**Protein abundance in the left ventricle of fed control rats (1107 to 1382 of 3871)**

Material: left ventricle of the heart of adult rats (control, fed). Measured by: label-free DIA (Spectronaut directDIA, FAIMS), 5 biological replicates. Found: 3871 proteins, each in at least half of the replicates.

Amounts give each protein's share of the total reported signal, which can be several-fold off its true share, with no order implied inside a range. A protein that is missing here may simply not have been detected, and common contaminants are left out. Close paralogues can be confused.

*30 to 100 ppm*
* A0A0G2KA82
* Abca8a – ATP-binding cassette, subfamily A (ABC1), member 8a [D3ZCF8]
* Abcb7 – Iron-sulfur clusters transporter ABCB7, mitochondrial [Q704E8]
* Acot5 – Acyl-CoA thioesterase 5 [A0A0G2K4M8]
* Actn1 – Alpha-actinin-1 [Q9Z1P2]
* Add1 – Alpha-adducin [Q63028]
* Agt – Angiotensinogen [P01015]
* Ahsa1 – Activator of 90 kDa heat shock protein ATPase homolog 1 [B0BN63]
* Anp32a – Acidic leucine-rich nuclear phosphoprotein 32 family member A [P49911]
* Ap2m1 – AP-2 complex subunit mu [P84092]
* Ap2s1 – AP-2 complex subunit sigma [P62744]
* Arpc1a – Actin-related protein 2/3 complex subunit 1A [Q99PD4]
* Atp6v1a – V-type proton ATPase catalytic subunit A [D4A133]
* Atp6v1e1 – V-type proton ATPase subunit E 1 [Q6PCU2]
* B0BNC9 – Quinone oxidoreductase-like protein 2
* B2GUX5
* B5DFB2
* Bckdk – Branched-chain alpha-ketoacid dehydrogenase kinase [Q00972]
* C5 – Complement C5 [P08650]
* Cap1 – Adenylyl cyclase-associated protein 1 [Q08163]
* Cars2 – Probable cysteine--tRNA ligase, mitochondrial [B2GV57]
* Cavin4 – Caveolae-associated protein 4 [B1PRL5]
* Cd300lg – Cd300 molecule-like family member G [M0R459]
* Cd34 – CD34 antigen isoform 2 [B1PLB1]
* Cd47 – Leukocyte surface antigen CD47 [P97829]
* Cdh13 – Cadherin-13 [Q8R490]
* Clpp – ATP-dependent Clp protease proteolytic subunit [M0RAD5]
* Cmya5 – Cardiomyopathy-associated protein 5 [M0R557]
* Col4a1 – Collagen type IV alpha 1 chain [F1MA59]
* Comt – Catechol O-methyltransferase [P22734]
* Cops4 – COP9 signalosome complex subunit 4 [Q68FS2]
* Coro1b – Coronin-1B [O89046]
* Crip1 – Cysteine-rich protein 1 [P63255]
* Ctsb – Cathepsin B [P00787]
* Cuta – Protein CutA [Q6MGD0]
* D3ZEH6
* D3ZJW6
* D4A4P4
* Dcxr – L-xylulose reductase [Q920P0]
* Ddost – Dolichyl-diphosphooligosaccharide--protein glycosyltransferase 48 kDa subunit [Q641Y0]
* Ddx1 – ATP-dependent RNA helicase DDX1 [Q641Y8]
* Dhrs7c – Dehydrogenase/reductase SDR family member 7C [D3ZGP9]
* Dpysl3 – Dihydropyrimidinase-related protein 3 [Q62952]
* Dusp3 – Dual specificity protein phosphatase [A0A0G2K3I9]
* Dync1li1 – Cytoplasmic dynein 1 light intermediate chain 1 [Q9QXU8]
* Dynll2 – Dynein light chain 2, cytoplasmic [Q78P75]
* Ecsit – Evolutionarily conserved signaling intermediate in Toll pathway, mitochondrial [Q5XIC2]
* Eif1 – Eukaryotic translation initiation factor 1 [B0K008]
* Eif3a – Eukaryotic translation initiation factor 3 subunit A [Q1JU68]
* Eif3b – Eukaryotic translation initiation factor 3 subunit B [Q4G061]
* Eif3g – Eukaryotic translation initiation factor 3 subunit G [Q5RK09]
* Eif4b – Eukaryotic translation initiation factor 4B [Q5RKG9]
* Eml2 – Echinoderm microtubule-associated protein-like 2 [Q6P6T4]
* Epb41 – Protein 4.1 [A0A0G2K161]
* Epdr1 – Mammalian ependymin-related protein 1 [Q5XII0]
* Eprs1 – Bifunctional glutamate/proline--tRNA ligase [A0A0G2JZI2]
* Erlin2 – Erlin-2 [B5DEH2]
* F1LXY6
* Fdxr – NADPH:adrenodoxin oxidoreductase, mitochondrial [P56522]
* Fkbp2 – peptidylprolyl isomerase [D3ZZR9]
* Fkbp4 – Peptidyl-prolyl cis-trans isomerase FKBP4 [Q9QVC8]
* Foxred1 – FAD-dependent oxidoreductase domain-containing protein 1 [D3ZEH2]
* Fscn1 – Fascin [P85845]
* Fubp1 – Far upstream element-binding protein 1 [Q32PX7]
* Fxr1 – RNA-binding protein FXR1 [Q5XI81]
* G3bp1 – Ras GTPase-activating protein-binding protein 1 [D3ZYS7]
* Glrx5 – Glutaredoxin-related protein 5, mitochondrial [D4ADD7]
* Gmfb – Glia maturation factor beta [Q63228]
* Gpc1 – Glypican-1 [P35053]
* Grb14 – Growth factor receptor-bound protein 14 [O88900]
* Grsf1 – G-rich sequence factor 1 [F1LRK4]
* Gstk1 – Glutathione S-transferase kappa 1 [P24473]
* Gucy1a1 – Guanylate cyclase soluble subunit alpha-1 [P19686]
* Guk1 – Guanylate kinase [E9PTV0]
* Hbs1l – HBS1-like protein [Q6AXM7]
* Hnrnpul2 – Heterogeneous nuclear ribonucleoprotein U-like 2 [D4ABT8]
* Hp1bp3 – Heterochromatin protein 1-binding protein 3 [Q6P747]
* Htra2 – Serine protease HTRA2, mitochondrial [B0BNB9]
* Hyi – Putative hydroxypyruvate isomerase [F1LZJ4]
* Iars1 – Isoleucine--tRNA ligase, cytoplasmic [F1LS86]
* Iba57 – Iron-sulfur cluster assembly factor IBA57, mitochondrial [D4ADG2]
* Ide – Insulin-degrading enzyme [P35559]
* Igh-1a – Ig gamma-2B chain C region [P20761]
* Impdh2 – Inosine-5'-monophosphate dehydrogenase 2 [E9PU28]
* Ipo7 – Importin 7 [D4AE96]
* Kank2 – KN motif and ankyrin repeat domain-containing protein 2 [D3ZD05]
* Kpna3 – Importin subunit alpha [Q56R18]
* Krt19 – Keratin, type I cytoskeletal 19 [Q63279]
* Ldhd – D-lactate dehydrogenase (cytochrome) [Q7TPJ4]
* Lmnb2 – Lamin B2 [D3ZLC1]
* Lmo7 – LIM domain 7 [A0A0G2K8R3]
* Lmod2 – Leiomodin-2 [A1A5Q0]
* Lrrc59 – Leucine-rich repeat-containing protein 59 [Q5RJR8]
* Lyrm4 – LYR motif containing 4 [D3ZYM7]
* M0RA79
* Map1a – Microtubule-associated protein 1A [P34926]
* Mapk14 – Mitogen-activated protein kinase 14 [P70618]
* Mapk3 – Mitogen-activated protein kinase 3 [P21708]
* Mapre3 – Microtubule-associated protein RP/EB family member 3 [Q5XIT1]
* Mavs – Mitochondrial antiviral-signaling protein [Q66HG9]
* Mcpt1 – Mast cell protease 1 [P09650]
* Mdp1 – Magnesium-dependent phosphatase 1 [D4A4U3]
* Mgst3 – Microsomal glutathione S-transferase 3 [D4ADS4]
* Mif – Macrophage migration inhibitory factor [P30904]
* Mrpl21 – Large ribosomal subunit protein bL21m [D3ZMR9]
* Mrpl37 – Large ribosomal subunit protein mL37 [Q6AXT0]
* Mrpl41 – Large ribosomal subunit protein mL41 [Q5BJX1]
* Mrpl49 – Large ribosomal subunit protein mL49 [Q7TP77]
* Mrpl9 – Large ribosomal subunit protein bL9m [Q641X9]
* Mrps22 – Mitochondrial ribosomal protein S22 [Q0D2L2]
* Mrps23 – Small ribosomal subunit protein mS23 [D3ZIN7]
* Mrps27 – Small ribosomal subunit protein mS27 [D4A3E8]
* Mrps34 – SplA/ryanodine receptor domain and SOCS box containing 3 [D4ABM5]
* Myh14 – Myosin heavy chain 14 [F1LNF0]
* Ndufaf1 – Complex I intermediate-associated protein 30, mitochondrial [F1LWG4]
* Ndufaf3 – NADH dehydrogenase [ubiquinone] 1 alpha subcomplex assembly factor 3 [O08776]
* Nedd4 – E3 ubiquitin-protein ligase NEDD4 [Q62940]
* Nhlrc2 – NHL repeat-containing protein 2 [D3ZLM5]
* Nlrx1 – NLR family member X1 [Q5FVQ8]
* Nmnat3 – Nicotinamide-nucleotide adenylyltransferase [F7F588]
* Npm1 – Nucleophosmin [P13084]
* Oxsm – 3-oxoacyl-[acyl-carrier-protein] synthase, mitochondrial [G3V6R7]
* Pabpc1 – Polyadenylate-binding protein 1 [Q9EPH8]
* Pank4 – 4'-phosphopantetheine phosphatase [Q923S8]
* Parvb – Parvin, beta [D3ZKG5]
* Pbxip1 – Pre-B-cell leukemia transcription factor-interacting protein 1 [A2VD12]
* Pdcd6 – Programmed cell death protein 6 [G3V7W1]
* Pdcd6ip – Programmed cell death 6-interacting protein [Q9QZA2]
* Pde3a – cGMP-inhibited 3',5'-cyclic phosphodiesterase 3A [Q62865]
* Pdf – Peptide deformylase [F1LVY9]
* Pepd – Xaa-Pro dipeptidase [Q5I0D7]
* Pnpt1 – Polyribonucleotide nucleotidyltransferase 1, mitochondrial [G3V6G7]
* Por – NADPH--cytochrome P450 reductase [P00388]
* Ppm1a – Protein phosphatase 1A [P20650]
* Ppp1r12a – Protein phosphatase 1 regulatory subunit 12A [Q10728]
* Ppp1r7 – Protein phosphatase 1 regulatory subunit 7 [Q5HZV9]
* Psma2 – Proteasome subunit alpha type-2 [P17220]
* Psmb7 – Proteasome subunit beta type-7 [Q9JHW0]
* Psmd1 – 26S proteasome non-ATPase regulatory subunit 1 [O88761]
* Psmd5 – 26S proteasome non-ATPase regulatory subunit 5 [G3V8G2]
* Psmd8 – 26S proteasome non-ATPase regulatory subunit 8 [F1LMQ3]
* Ptbp1 – Polypyrimidine tract-binding protein 1 [Q00438]
* Ptcd3 – Small ribosomal subunit protein mS39 [A0A0G2JU15]
* Ptges3 – Prostaglandin E synthase 3 [P83868]
* Q4V8E2
* Q5U2S7
* Q6MG12 – Uncharacterized protein C6orf136 homolog
* Qars1 – Glutamine--tRNA ligase [Q66H61]
* Qki – KH domain-containing RNA-binding protein QKI [Q91XU1]
* Rab1b – Ras-related protein Rab-1B [P10536]
* Rabggta – Geranylgeranyl transferase type-2 subunit alpha [Q08602]
* Rars1 – Arginine--tRNA ligase, cytoplasmic [P40329]
* Rpl28 – Large ribosomal subunit protein eL28 [P17702]
* Rpl30 – Large ribosomal subunit protein eL30 [P62890]
* Rpl3l – 60S ribosomal protein L3-like [D4A9G1]
* Rps14 – Small ribosomal subunit protein uS11 [P13471]
* Rtca – RNA 3'-terminal phosphate cyclase [Q68FS8]
* Rtraf – RNA transcription, translation and transport factor protein [Q6QI16]
* Sacm1l – Phosphatidylinositol-3-phosphatase SAC1 [Q9ES21]
* Scp2 – Sterol carrier protein 2 [P11915]
* Serpina3m – Serine protease inhibitor A3M [Q63556]
* Serping1 – Plasma protease C1 inhibitor [Q6P734]
* Set – Protein SET [Q63945]
* Sf3b2 – Splicing factor 3b, subunit 2 [D3ZMS1]
* Sgcg – Gamma-sarcoglycan [Q5XID6]
* Sh3glb1 – Endophilin-B1 [Q6AYE2]
* Slc44a2 – Choline transporter-like protein 2 [B4F795]
* Snd1 – Staphylococcal nuclease domain-containing protein 1 [Q66X93]
* Spr – Sepiapterin reductase [P18297]
* Sqor – Sulfide:quinone oxidoreductase, mitochondrial [B0BMT9]
* Srsf4 – Serine and arginine rich splicing factor 4 [G3V798]
* Ssr4 – Translocon-associated protein subunit delta [Q07984]
* Sub1 – Activated RNA polymerase II transcriptional coactivator p15 [Q63396]
* Supv3l1 – ATP-dependent RNA helicase SUPV3L1, mitochondrial [Q5EBA1]
* Tbca – Tubulin-specific chaperone A [Q6PEC1]
* Tbrg4 – FAST kinase domain-containing protein 4 [Q5M9G9]
* Tfam – Transcription factor A, mitochondrial [Q91ZW1]
* Timm8a – Mitochondrial import inner membrane translocase subunit Tim8 A [Q9WVA1]
* Tmed9 – Transmembrane emp24 domain-containing protein 9 [Q5I0E7]
* Tpp1 – Tripeptidyl-peptidase 1 [Q9EQV6]
* Tppp – Tubulin polymerization-promoting protein [D3ZQL7]
* Twf2 – Twinfilin actin-binding protein 2 [B0BMY7]
* Txlnb – Taxilin beta [A0A0G2K2T1]
* Txn2 – Thioredoxin, mitochondrial [P97615]
* Txnrd1 – Thioredoxin reductase 1, cytoplasmic [O89049]
* Ube2v2 – Ubiquitin-conjugating enzyme E2 variant 2 [Q7M767]
* Ufd1 – Ubiquitin recognition factor in ER-associated degradation protein 1 [Q9ES53]
* Uqcc1 – Ubiquinol-cytochrome c reductase complex assembly factor 1 [Q32Q54]
* Wars1 – Tryptophan--tRNA ligase, cytoplasmic [Q6P7B0]
* Xirp1 – Xin actin-binding repeat containing 1 [D4ABA9]

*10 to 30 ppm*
* Acaca – Acetyl-CoA carboxylase 1 [P11497]
* Acot11 – Acyl-coenzyme A thioesterase 11 [F1LX28]
* Aimp1 – Aminoacyl tRNA synthetase complex-interacting multifunctional protein 1 [Q4G079]
* Aldh3a2 – Aldehyde dehydrogenase family 3 member A2 [P30839]
* Ap1b1 – AP-1 complex subunit beta-1 [P52303]
* Ap2a1 – AP-2 complex subunit alpha [D3ZUY8]
* Arpc5 – Actin-related protein 2/3 complex subunit 5 [Q4KLF8]
* Atpaf2 – ATP synthase mitochondrial F1 complex assembly factor 2 [D3ZTW7]
* Bag6 – Large proline-rich protein BAG6 [Q6MG49]
* Btf3l4 – Transcription factor BTF3 [D4A3I4]
* C8g – Complement C8 gamma chain [D3ZPI8]
* Ca4 – Carbonic anhydrase 4 [P48284]
* Calu – Calumenin [O35783]
* Capn1 – Calpain-1 catalytic subunit [P97571]
* Cast – Calpastatin [P27321]
* Cbr4 – 3-oxoacyl-[acyl-carrier-protein] reductase [Q7TS56]
* Cdnf – Cerebral dopamine neurotrophic factor [P0C5I0]
* Cisd2 – CDGSH iron sulfur domain 2 [D4AAE9]
* Ckap4 – Cytoskeleton-associated protein 4 [D3ZH41]
* Ckap5 – Cytoskeleton-associated protein 5 [F1M949]
* Cmc1 – C-x(9)-C motif containing 1 [D3ZTN2]
* Col5a1 – Collagen alpha-1(V) chain [Q9JI03]
* Cox15 – Cytochrome c oxidase assembly homolog COX15 [D4A414]
* Cttn – Src substrate cortactin [Q66HL2]
* Dctn1 – Dynactin subunit 1 [P28023]
* Edf1 – Endothelial differentiation-related factor 1 [P69736]
* Eif3d – Eukaryotic translation initiation factor 3 subunit D [Q6AYK8]
* Eif4e – Eukaryotic translation initiation factor 4E [P63074]
* Eno2 – Gamma-enolase [P07323]
* Etfrf1 – Electron transfer flavoprotein regulatory factor 1 [D4AD58]
* Farsa – Phenylalanine--tRNA ligase alpha subunit [Q505J8]
* Fhl3 – Four and a half LIM domains 3 [D3ZPF0]
* G3V7Q7
* Gja1 – Gap junction alpha-1 protein [P08050]
* Gmps – GMP synthase [glutamine-hydrolyzing] [Q4V7C6]
* Gpd2 – Glycerol-3-phosphate dehydrogenase, mitochondrial [P35571]
* Gps1 – COP9 signalosome complex subunit 1 [P97834]
* Hnrnpl – Heterogeneous nuclear ribonucleoprotein L [F1LQ48]
* I6L9G6
* Iah1 – Isoamyl acetate-hydrolyzing esterase 1 homolog [Q711G3]
* Icam2 – Intercellular adhesion molecule 2 [Q6AXM6]
* Impa2 – Inositol monophosphatase 2 [Q8CIN7]
* Lin7c – Protein lin-7 homolog C [Q792I0]
* Lsm3 – U6 snRNA-associated Sm-like protein LSm3 [D4A7U6]
* Lta4h – Leukotriene A-4 hydrolase [P30349]
* Ltbp4 – Latent-transforming growth factor beta-binding protein 4 [D4A917]
* Map3k20 – Mitogen-activated protein kinase kinase kinase 20 [D4AE17]
* Mapt – Microtubule-associated protein tau [P19332]
* Mcts1 – Malignant T-cell-amplified sequence 1 [Q4G009]
* Mrpl15 – Mitochondrial ribosomal protein L15 [A0A0G2K9B4]
* Mtch1 – Mitochondrial carrier homolog 1 [B0BN30]
* Mtdh – Protein LYRIC [Q9Z1W6]
* Mypn – Myopalladin [A0A0G2K046]
* Napg – Gamma-soluble NSF attachment protein [A0A0G2K350]
* Nol3 – Nucleolar protein 3 [Q62881]
* Nono – Non-POU domain-containing octamer-binding protein [Q5FVM4]
* P16391 – RT1 class I histocompatibility antigen, AA alpha chain
* Pdap1 – 28 kDa heat- and acid-stable phosphoprotein [Q62785]
* Pdia4 – Protein disulfide-isomerase A4 [P38659]
* Phospho1 – Phosphoethanolamine/phosphocholine phosphatase 1 [G3V6P4]
* Pitpnb – Phosphatidylinositol transfer protein beta isoform [P53812]
* Pitrm1 – Presequence protease, mitochondrial [A0A0G2K6D5]
* Popdc1 – Popeye domain-containing protein 1 [Q3BCU4]
* Ppat – Amidophosphoribosyltransferase [P35433]
* Psmd12 – 26S proteasome non-ATPase regulatory subunit 12 [Q5XIC6]
* Psmd9 – 26S proteasome non-ATPase regulatory subunit 9 [Q9WTV5]
* Rad23b – UV excision repair protein RAD23 homolog B [Q4KMA2]
* Rcn1 – Reticulocalbin-1 [D3ZUB0]
* Sdr39u1 – Short chain dehydrogenase/reductase family 39U, member 1 [D3ZYY0]
* Sephs1 – Selenide, water dikinase 1 [D3ZFY0]
* Septin7 – Septin-7 [Q9WVC0]
* Slc12a7 – Solute carrier family 12 member 7 [Q5RK27]
* Snrpb/Snrpn – Small nuclear ribonucleoprotein-associated protein B [P17136]
* Snrpd3 – Small nuclear ribonucleoprotein Sm D3 [M0R907]
* Snx3 – Sorting nexin-3 [Q5U211]
* Stat1 – Signal transducer and activator of transcription 1 [A0A0G2JX93]
* Syncrip – Heterogeneous nuclear ribonucleoprotein Q [Q7TP47]
* Tjp1 – Tight junction protein ZO-1 [A0A0G2K2P5]
* Tmem33 – Transmembrane protein 33 [Q9Z142]
* Tmem70 – Transmembrane protein 70 [D3Z946]
* Trappc6b – Trafficking protein particle complex subunit 6B [D3ZES2]
* Tuba3a – Tubulin alpha-3 chain [Q68FR8]
* Ufm1 – Ubiquitin-fold modifier 1 [Q5BJP3]
* Vnn1 – Pantetheinase [Q4KLZ0]
* Vps36 – Vacuolar protein-sorting-associated protein 36 [P0C0A2]
* Ybx1 – Y-box-binding protein 1 [P62961]